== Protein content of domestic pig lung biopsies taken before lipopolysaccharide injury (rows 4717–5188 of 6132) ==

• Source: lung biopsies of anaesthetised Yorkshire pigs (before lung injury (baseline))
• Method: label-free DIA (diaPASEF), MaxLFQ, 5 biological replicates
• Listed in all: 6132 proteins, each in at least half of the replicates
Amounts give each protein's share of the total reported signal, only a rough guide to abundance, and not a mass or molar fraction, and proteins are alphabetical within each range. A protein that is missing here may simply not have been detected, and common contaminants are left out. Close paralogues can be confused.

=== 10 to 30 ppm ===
Gene,Protein
A0A286ZRY1,
A0A286ZWW0,AIG1-type G domain-containing protein
A0A287BHF0,
A0A287BS88,
A0A5G2QAJ2,
A0A5G2RAJ3,
ABCA2,ATP binding cassette subfamily A member 2
ABCF3,ATP binding cassette subfamily F member 3
ABLIM2,Actin binding LIM protein family member 2
ACAP1,"Arf-GAP with coiled-coil, ANK repeat and PH domain-containing protein"
ACOX2,Acyl-coenzyme A oxidase
ADGRG6,Adhesion G protein-coupled receptor G6
ADHFE1,"Hydroxyacid-oxoacid transhydrogenase, mitochondrial"
ADNP,Activity dependent neuroprotector homeobox
AKT1,non-specific serine/threonine protein kinase
ALG10,"Dol-P-Glc:Glc(2)Man(9)GlcNAc(2)-PP-Dol alpha-1,2-glucosyltransferase"
ALG9,Mannosyltransferase
ALKBH5,RNA demethylase ALKBH5
ANKMY2,Ankyrin repeat and MYND domain containing 2
ARHGAP10,Rho GTPase-activating protein 10
ARHGAP12,Rho GTPase activating protein 12
ARHGAP15,Rho GTPase-activating protein 15
ARHGAP42,Rho GTPase-activating protein 42
ARHGAP5,Rho GTPase activating protein 5
ARHGEF10,Rho guanine nucleotide exchange factor 10
ARHGEF16,Rho guanine nucleotide exchange factor 16
ARHGEF40,Rho guanine nucleotide exchange factor 40
ARRDC1,Arrestin domain containing 1
ASCC1,Activating signal cointegrator 1 complex subunit 1
ATM,Serine-protein kinase ATM
ATP2C1,Calcium-transporting ATPase
ATP7A,P-type Cu(+) transporter
ATPAF1,ATP synthase mitochondrial F1 complex assembly factor 1
ATPAF2,ATP synthase mitochondrial F1 complex assembly factor 2
ATRN,Attractin
ATXN7L3B,Ataxin 7 like 3B
AUP1,AUP1 lipid droplet regulating VLDL assembly factor
B4GAT1,"Beta-1,4-glucuronyltransferase 1"
BNIP3L,BCL2 interacting protein 3 like
BTAF1,B-TFIID TATA-box binding protein associated factor 1
C11orf98,Chromosome 11 open reading frame 98
C12H17orf75,Chromosome 12 C17orf75 homolog
C1GALT1,Glycoprotein-N-acetylgalactosamine 3-beta-galactosyltransferase 1
C1H9orf78,Chromosome 1 C9orf78 homolog
C2H5orf24,Chromosome 2 C5orf24 homolog
C5H12orf4,Chromosome 5 C12orf4 homolog
C6H1orf50,Chromosome 6 C1orf50 homolog
CALHM5,Calcium homeostasis modulator family member 5
CAMSAP2,Calmodulin regulated spectrin associated protein family member 2
CBR3,Carbonyl reductase (NADPH)
CBR4,3-ketoacyl-[acyl-carrier-protein] reductase beta subunit
CCDC141,Coiled-coil domain containing 141
CCDC90B,Coiled-coil domain containing 90B
CD180,CD180 antigen
CDC42EP4,CDC42 effector protein 4
CDH16,Cadherin 16
CDH2,Cadherin 2
CDK12,Cyclin dependent kinase 12
CDK14,Cyclin dependent kinase 14
CDK7,Cyclin-dependent kinase 7
CEBPZ,CCAAT enhancer binding protein zeta
CELF1,CUGBP Elav-like family member 1
CEP43,Centrosomal protein 43
CFAP300,Cilia- and flagella-associated protein 300
CHCHD4,Mitochondrial intermembrane space import and assembly protein 40 isoform 1
CHCHD6,Coiled-coil-helix-coiled-coil-helix domain containing 6
CHD2,DNA helicase
CHMP2B,Charged multivesicular body protein 2B
CHST14,Carbohydrate sulfotransferase
CIAO1,Probable cytosolic iron-sulfur protein assembly protein CIAO1
CLEC2B,C-type lectin domain family 2 member B
CLP1,Polyribonucleotide 5'-hydroxyl-kinase Clp1
CLPB,Caseinolytic mitochondrial matrix peptidase chaperone subunit B
CLPX,"ATP-dependent Clp protease ATP-binding subunit clpX-like, mitochondrial"
CLYBL,Citramalyl-CoA lyase
CNNM3,Metal transporter
CNOT11,CCR4-NOT transcription complex subunit 11
CNOT2,CCR4-NOT transcription complex subunit 2
CNOT6L,poly(A)-specific ribonuclease
CNTFR,Ciliary neurotrophic factor receptor
COA3,Cytochrome c oxidase assembly factor 3
COG1,Conserved oligomeric Golgi complex subunit 1
COG8,Conserved oligomeric Golgi complex subunit 8
COQ3,"Ubiquinone biosynthesis O-methyltransferase, mitochondrial"
COX14,Cytochrome c oxidase assembly factor COX14
CSGALNACT2,Hexosyltransferase
CTIF,Cap binding complex dependent translation initiation factor
CTPS1,CTP synthase
CUTC,Copper homeostasis protein cutC homolog
CWC22,CWC22 spliceosome associated protein homolog
CYLD,Ubiquitin carboxyl-terminal hydrolase CYLD
CYP20A1,Cytochrome P450 family 20 subfamily A member 1
DAPK3,Death associated protein kinase 3
DCUN1D5,DCN1-like protein
DENND4B,DENN domain containing 4B
DENND5A,DENN domain containing 5A
DEPTOR,DEP domain containing MTOR interacting protein
DFFA,DNA fragmentation factor subunit alpha
DGKZ,Diacylglycerol kinase
DHX38,RNA helicase
DHX58,RNA helicase
DIDO1,Death inducer-obliterator 1
DIP2C,Disco interacting C
DNAAF5,Dynein axonemal assembly factor 5
DNAJC1,DnaJ heat shock protein family (Hsp40) member C1
DNAJC17,DnaJ heat shock protein family (Hsp40) member C17
DNAJC2,DnaJ homolog subfamily C member 2
DNMT1,DNA (cytosine-5)-methyltransferase
DOK1,Docking protein 1
DUS3L,tRNA-dihydrouridine(47) synthase
ECHDC3,Enoyl-CoA hydratase domain containing 3
EEF2K,Eukaryotic elongation factor 2 kinase
EGLN1,Egl-9 family hypoxia inducible factor 1
EHBP1,EH domain binding protein 1
EIF2B2,Eukaryotic translation initiation factor 2B subunit beta
EIF4EBP1,Eukaryotic translation initiation factor 4E binding protein 1
ELP2,Elongator complex protein 2
ELP6,Elongator complex protein 6
EMR4,"Egf-like module containing, mucin-like, hormone receptor-like 4 protein"
ENPP3,Ectonucleotide pyrophosphatase/phosphodiesterase 3
EP400,E1A binding protein p400
EPHA2,receptor protein-tyrosine kinase
EXOC3L4,Exocyst complex component 3 like 4
EXOC6,Exocyst complex component
EXOSC1,Exosome component 1
F7,Coagulation factor VII
F8A1,Factor VIII intron 22 protein
FAHD1,Fumarylacetoacetate hydrolase domain containing 1
FAIM,Fas apoptotic inhibitory molecule
FAM120C,Family with sequence similarity 120C
FAM234A,Family with sequence similarity 234 member A
FARS2,phenylalanine--tRNA ligase
FBXW11,F-box and WD repeat domain containing 11
FER,Tyrosine-protein kinase
FGD3,"FYVE, RhoGEF and PH domain containing 3"
FHIP1B,FHF complex subunit HOOK interacting protein 1B
FILIP1L,Filamin A interacting protein 1 like
FLRT2,Fibronectin leucine rich transmembrane protein 2
FNDC3B,Fibronectin type III domain containing 3B
FOCAD,Focadhesin
FRY,FRY microtubule binding protein
FTSJ1,Putative tRNA (cytidine(32)/guanosine(34)-2'-O)-methyltransferase
FTSJ3,pre-rRNA processing protein FTSJ3
GAS6,Growth arrest specific 6
GCC2,GRIP and coiled-coil domain containing 2
GDPGP1,GDP-D-glucose phosphorylase 1
GET4,Guided entry of tail-anchored proteins factor 4
GFM2,"Ribosome-releasing factor 2, mitochondrial"
GGACT,Gamma-glutamylaminecyclotransferase
GGH,folate gamma-glutamyl hydrolase
GGT1,Glutathione hydrolase 1 proenzyme
GIPC1,GIPC PDZ domain containing family member 1
GLE1,mRNA export factor GLE1
GPC1,Glypican 1
GRSF1,G-rich RNA sequence binding factor 1
GULP1,GULP PTB domain containing engulfment adaptor 1
GZMA,Granzyme A
HAAO,"3-hydroxyanthranilate 3,4-dioxygenase"
HDHD3,Haloacid dehalogenase-like hydrolase domain-containing protein 3
HEATR1,HEAT repeat-containing protein 1
HECA,"Hdc homolog, cell cycle regulator"
HGSNAT,Heparan-alpha-glucosaminide N-acetyltransferase
HPF1,Histone PARylation factor 1
HSD17B2,Estradiol 17-beta-dehydrogenase 2
HSD17B7,3beta-hydroxysteroid 3-dehydrogenase
HSPA12A,Heat shock protein family A (Hsp70) member 12A
HSPB11,Heat shock protein family B (small) member 11
HSPB7,Heat shock protein family B (small) member 7
HTRA1,HtrA serine peptidase 1
IER3IP1,Immediate early response 3-interacting protein 1
IKBKG,NF-kappa-B essential modulator
INTS7,Integrator complex subunit 7
IPO8,Importin 8
IRF2,Interferon regulatory factor 2
ISG20,Interferon stimulated exonuclease 20
ITGB5,Integrin beta
ITPK1,Inositol-tetrakisphosphate 1-kinase
ITPKC,Kinase
KANK1,KN motif and ankyrin repeat domains 1
KIFBP,KIF-binding protein
KLHDC4,Kelch domain containing 4
KTI12,KTI12 chromatin associated homolog
LARP7,La-related protein 7
LBP,Lipopolysaccharide-binding protein
LOC100154179,Golgi pH regulator A isoform 1
LOC100515551,Ig-like domain-containing protein
LOC100517129,Nuclear autoantigen Sp-100
LOC100523310,GB1/RHD3-type G domain-containing protein
LOC102159510,Dehydrogenase/reductase SDR family member on chromosome X
LOC396700,Tryptase beta-2 preproprotein
LRRC8C,Leucine rich repeat containing 8 VRAC subunit C
LTBP1,Latent transforming growth factor beta binding protein 1
LUZP1,Leucine zipper protein 1
LYST,Lysosomal trafficking regulator
MAGI3,"Membrane associated guanylate kinase, WW and PDZ domain containing 3"
MAP2,Microtubule-associated protein
MAP4K5,Mitogen-activated protein kinase kinase kinase kinase 5
MAPK7,Mitogen-activated protein kinase
MARCHF5,Membrane associated ring-CH-type finger 5
MBD3,Methyl-CpG binding domain protein 3
MDC1,Mediator of DNA damage checkpoint protein 1
MED12,Mediator complex subunit 12
MED15,Mediator of RNA polymerase II transcription subunit 15
MED16,Mediator of RNA polymerase II transcription subunit 16
MED23,Mediator of RNA polymerase II transcription subunit 23
MED27,Mediator of RNA polymerase II transcription subunit 27
MEF2D,Myocyte enhancer factor 2D
MEIS1,Homeobox protein Meis1
MET,Hepatocyte growth factor receptor
METTL13,"Methyltransferase 13, eEF1A lysine and N-terminal methyltransferase"
METTL16,U6 small nuclear RNA (adenine-(43)-N(6))-methyltransferase
METTL26,Methyltransferase like 26
MINK1,non-specific serine/threonine protein kinase
MIX23,Protein MIX23
MMAA,Metabolism of cobalamin associated A
MMP8,Matrix metallopeptidase 8
MMRN1,Multimerin 1
MORC3,MORC family CW-type zinc finger 3
MPHOSPH10,U3 small nucleolar ribonucleoprotein protein MPP10
MPHOSPH8,M-phase phosphoprotein 8
MRPL23,"39S ribosomal protein L23, mitochondrial"
MRPL27,Mitochondrial ribosomal protein L27
MRPL45,Mitochondrial ribosomal protein L45
MRPL49,"39S ribosomal protein L49, mitochondrial"
MRPS17,"28S ribosomal protein S17, mitochondrial"
MRPS23,Mitochondrial ribosomal protein S23
MRPS25,Interferon alpha-inducible protein 6
MRPS27,Mitochondrial ribosomal protein S27
MRPS34,Mitochondrial ribosomal protein S34
MRPS7,"28S ribosomal protein S7, mitochondrial"
MSMO1,Methylsterol monooxygenase 1
MTHFD1L,formate--tetrahydrofolate ligase
MTMR10,Myotubularin-related protein 10
MTMR2,"Phosphatidylinositol-3,5-bisphosphate 3-phosphatase"
MTMR9,Myotubularin-related protein 9
MYOC,Myocilin
MYOM2,Myomesin 2
NACC1,Nucleus accumbens associated 1
NBEA,Neurobeachin
NBN,Nibrin
NCBP3,Nuclear cap-binding protein subunit 3
NCCRP1,"NCCRP1, F-box associated domain containing"
NCDN,Neurochondrin
NCOR1,Nuclear receptor corepressor 1
NDUFB8,"NADH dehydrogenase [ubiquinone] 1 beta subcomplex subunit 8, mitochondrial"
NDUFS6,"NADH dehydrogenase [ubiquinone] iron-sulfur protein 6, mitochondrial"
NELFE,Negative elongation factor E
NFATC2IP,Nuclear factor of activated T cells 2 interacting protein
NFIC,Nuclear factor 1 C-type
NFS1,cysteine desulfurase
NIPSNAP1,Nipsnap homolog 1
NME7,Nucleoside diphosphate kinase 7
NOLC1,Nucleolar and coiled-body phosphoprotein 1
NR2C2,Nuclear receptor subfamily 2 group C member 2
NR2C2AP,Nuclear receptor 2C2 associated protein
NRBP2,Nuclear receptor-binding protein 2
NSD3,Histone-lysine N-methyltransferase NSD3 isoform X1
NSMAF,Neutral sphingomyelinase activation associated factor
NT5DC3,5'-nucleotidase domain containing 3
NUDT18,Nudix hydrolase 18
NUDT4,diphosphoinositol-polyphosphate diphosphatase
OGFOD3,2-oxoglutarate and iron dependent oxygenase domain containing 3
OGFRL1,Opioid growth factor receptor like 1
OLR1,Oxidized low-density lipoprotein receptor 1
ORC3,Origin recognition complex subunit 3
ORC4,Origin recognition complex subunit 4
ORC5,Origin recognition complex subunit 5
OSCP1,Organic solute carrier partner 1
OSMR,Oncostatin M receptor
OTUD4,ubiquitinyl hydrolase 1
OXSM,"3-oxoacyl-[acyl-carrier-protein] synthase, mitochondrial"
P2RX4,P2X purinoceptor
P2RX7,P2X purinoceptor
PAFAH2,Platelet-activating factor acetylhydrolase
PAK1,non-specific serine/threonine protein kinase
PAK4,non-specific serine/threonine protein kinase
PANK4,4'-phosphopantetheine phosphatase
PARP14,Poly [ADP-ribose] polymerase
PARVB,Parvin beta
PBX3,PBX homeobox 3
PDE10A,Phosphodiesterase
PDE4D,Phosphodiesterase
PDLIM4,PDZ and LIM domain 4
PDXP,Pyridoxal phosphatase
PDZD8,PDZ domain containing 8
PEAK1,Pseudopodium enriched atypical kinase 1
PFDN6,Prefoldin subunit 6
PGS1,CDP-diacylglycerol--glycerol-3-phosphate 3-phosphatidyltransferase
PHC2,Polyhomeotic homolog 2
PHKA2,Phosphorylase b kinase regulatory subunit
PHLDA3,Pleckstrin homology like domain family A member 3
PHLDB2,Pleckstrin homology like domain family B member 2
PHYH,phytanoyl-CoA dioxygenase
PIK3AP1,Phosphoinositide-3-kinase adaptor protein 1
PLA2G7,Platelet-activating factor acetylhydrolase
PLCB4,"1-phosphatidylinositol 4,5-bisphosphate phosphodiesterase"
PLEKHA5,Pleckstrin homology domain containing A5
PLEKHF1,Pleckstrin homology and FYVE domain containing 1
PLOD2,procollagen-lysine 5-dioxygenase
PNO1,Partner of NOB1 homolog
PNPLA2,Adipose triglyceride lipase
POLD2,DNA polymerase delta subunit 2
POP1,"POP1 homolog, ribonuclease P/MRP subunit"
POU2F1,"POU domain, class 2, transcription factor 1"
PPIF,Peptidyl-prolyl cis-trans isomerase
PPP2R5B,Serine/threonine-protein phosphatase 2A 56 kDa regulatory subunit
PRAM1,PML-RARA regulated adaptor molecule 1
PRKCE,Protein kinase C epsilon type
PRODH,Proline dehydrogenase
PTCD3,Pentatricopeptide repeat domain 3
PTPMT1,Protein tyrosine phosphatase mitochondrial 1
PTPRCAP,Protein tyrosine phosphatase receptor type C associated protein
PTX3,Pentraxin-3
PUM3,Pumilio RNA binding family member 3
PUS10,tRNA pseudouridine(55) synthase
PWWP3A,"PWWP domain containing 3A, DNA repair factor"
PXK,PX domain containing serine/threonine kinase like
PYCR1,Pyrroline-5-carboxylate reductase
QPCTL,glutaminyl-peptide cyclotransferase
QTRT2,Queuine tRNA-ribosyltransferase accessory subunit 2
RAB28,"RAB28, member RAS onco family"
RAB3A,Ras-related protein Rab-3A
RAB3D,Ras-related protein Rab-3
RANBP10,RAN binding protein 10
RAPGEF1,Rap guanine nucleotide exchange factor 1
RAPGEF3,Rap guanine nucleotide exchange factor 3
RASA4B,Ras GTPase-activating protein 4B
RASAL2,RAS protein activator like 2
RASL12,RAS like family 12
RBCK1,RanBP-type and C3HC4-type zinc finger-containing protein 1
RBM15,RNA binding motif protein 15
RBM19,RNA binding motif protein 19
RBM42,RNA-binding protein 42
RBMS2,RNA binding motif single stranded interacting protein 2
RBSN,"Rabenosyn, RAB effector"
RCOR1,REST corepressor 1
RDH13,Retinol dehydrogenase 13
REL,"REL proto-onco, NF-kB subunit"
REPS1,RALBP1 associated Eps domain containing 1
REPS2,RALBP1 associated Eps domain containing 2
RERG,RAS like estrogen regulated growth inhibitor
RFC2,Replication factor C subunit 2
RGL2,Ral guanine nucleotide dissociation stimulator like 2
RIF1,Replication timing regulatory factor 1
RNASEH2B,Ribonuclease H2 subunit B
RNF214,RING finger protein 214 isoform 1
RNF31,RBR-type E3 ubiquitin transferase
RPP30,Ribonuclease P/MRP subunit p30
RPRD2,Regulation of nuclear pre-mRNA domain containing 2
RPS6KB2,non-specific serine/threonine protein kinase
RRP9,"Ribosomal RNA processing 9, U3 small nucleolar RNA binding protein"
RSF1,Remodeling and spacing factor 1
RSPH4A,Radial spoke head component 4A
RTF2,Replication termination factor 2
RUSF1,RUS family member 1
RWDD4,RWD domain containing 4
SAFB2,Scaffold attachment factor B2
SARS2,serine--tRNA ligase
SBNO1,Strawberry notch homolog 1
SCAF11,SR-related CTD associated factor 11
SCARB1,Scavenger receptor class B member 1
SCO2,Synthesis of cytochrome C oxidase 2
SDF2,Stromal cell-derived factor 2
SECISBP2L,SECIS binding protein 2 like
SELENON,Selenoprotein N
SELL,L-selectin
SEPHS2,"Selenide, water dikinase 2"
SERINC3,Serine incorporator 3
SESTD1,SEC14 domain and spectrin repeat-containing protein 1
SETX,Putative helicase senataxin isoform 1
SF3B5,Splicing factor 3B subunit 5
SHARPIN,SHANK associated RH domain interactor
SHPK,Sedoheptulokinase
SHROOM4,Shroom family member 4
SIAE,Sialate O-acetylesterase isoform 1
SLC11A2,Natural resistance-associated macrophage protein 1
SLC16A3,Solute carrier family 16 member 3
SLC25A17,Solute carrier family 25 member 17
SLC27A3,Long-chain fatty acid transport protein 3 isoform 1
SLC27A6,Solute carrier family 27 member 6
SLC35A1,CMP-sialic acid transporter isoform X1
SLC4A1AP,Solute carrier family 4 member 1 adaptor protein
SLFN11,Schlafen family member 11
SLTM,SAFB like transcription modulator
SMARCA2,"SWI/SNF related, matrix associated, actin dependent regulator of chromatin, subfamily a, member 2"
SMG1,non-specific serine/threonine protein kinase
SOS1,SOS Ras/Rac guanine nucleotide exchange factor 1
SPATA5,vesicle-fusing ATPase
SPECC1,Sperm antigen with calponin homology and coiled-coil domains 1
SPINT1,"Serine peptidase inhibitor, Kunitz type 1"
SRGAP1,SLIT-ROBO Rho GTPase activating protein 1
SRPK2,SRSF protein kinase 2
ST6GAL1,"ST6 beta-galactoside alpha-2,6-sialyltransferase 1"
STAP1,Signal transducing adaptor family member 1
STK11,non-specific serine/threonine protein kinase
STK26,Serine/threonine kinase 26
STX16,Syntaxin 16
SUGP1,SURP and G-patch domain containing 1
SULT1B1,Sulfotransferase
SYDE1,Synapse defective Rho GTPase homolog 1
SYTL4,Synaptotagmin like 4
SYVN1,Synoviolin 1
TAF5,TATA-box binding protein associated factor 5
TAF6,Transcription initiation factor TFIID subunit 6
TAOK1,Serine/threonine-protein kinase TAO1 isoform 1
TBC1D22A,TBC1 domain family member 22A
TBC1D4,TBC1 domain family member 4
TBRG4,FAST kinase domain-containing protein 4 isoform 1
TEP1,Telomerase associated protein 1
TGFBR2,Serine/threonine-protein kinase receptor
TGFBR3,Transforming growth factor beta receptor 3
THSD1,Thrombospondin type 1 domain containing 1
THUMPD3,THUMP domain containing 3
TIMD4,T cell immunoglobulin and mucin domain containing 4
TJP3,Tight junction protein 3
TLR2,Toll-like receptor 2
TMA16,Translation machinery-associated protein 16
TMED3,Transmembrane p24 trafficking protein 3
TMEM120A,Transmembrane protein 120A
TMEM168,Transmembrane protein 168
TOMM22,Mitochondrial import receptor subunit TOM22 homolog
TOR1B,Torsin
TOX4,TOX high mobility group box family member 4
TP53BP2,Apoptosis-stimulating of p53 protein 2 isoform 1
TPMT,Thiopurine S-methyltransferase
TRABD,TraB domain containing
TRAF6,TNF receptor-associated factor 6
TRANK1,Tetratricopeptide repeat and ankyrin repeat containing 1
TRAPPC13,Trafficking protein particle complex subunit 13
TRIM33,Tripartite motif containing 33
TRIM52,Ig-like domain-containing protein
TRMT1L,TRMT1-like protein
TRMT61A,tRNA (adenine(58)-N(1))-methyltransferase catalytic subunit TRMT61A
TRPV2,Transient receptor potential cation channel subfamily V member 2
TSPAN13,Tetraspanin-13
TSPAN14,Tetraspanin 14
TTC1,Tetratricopeptide repeat protein 1
TTC5,Tetratricopeptide repeat domain 5
TTC7A,Tetratricopeptide repeat protein 7A
TTC7B,Tetratricopeptide repeat protein 7B
TXN2,Thioredoxin 2
UBA7,Ubiquitin like modifier activating enzyme 7
UBAP1,Ubiquitin-associated protein 1
UBAP2,Ubiquitin associated protein 2
UBQLN4,Ubiquilin 4
UBR5,Ubiquitin protein ligase E3 component n-recognin 5
UBXN6,UBX domain protein 6
UCK2,Uridine-cytidine kinase
UNK,RING finger protein unkempt homolog
USE1,Vesicle transport protein USE1
USHBP1,USH1 protein network component harmonin binding protein 1
USP32,ubiquitinyl hydrolase 1
UTP20,UTP20 small subunit processome component
VAMP5,Vesicle associated membrane protein 5
VASN,Vasorin
VPS41,Vacuolar protein sorting-associated protein 41 homolog
VRK2,Serine/threonine-protein kinase VRK2
WAPL,WAPL cohesin release factor
WDR7,WD repeat domain 7
WDR73,WD repeat domain 73
WDR74,WD repeat domain 74
WLS,Wnt ligand secretion mediator
WRAP53,WD repeat containing antisense to TP53
WRNIP1,ATPase WRNIP1 isoform 1
WTAP,Pre-mRNA-splicing regulator WTAP
XXYLT1,Xyloside xylosyltransferase 1
YIF1A,Protein YIF1
YIPF6,Protein YIPF
ZFP62,ZFP62 zinc finger protein
ZHX3,Zinc fingers and homeoboxes 3
ZNF143,Zinc finger protein 143
ZNF148,Zinc finger protein 148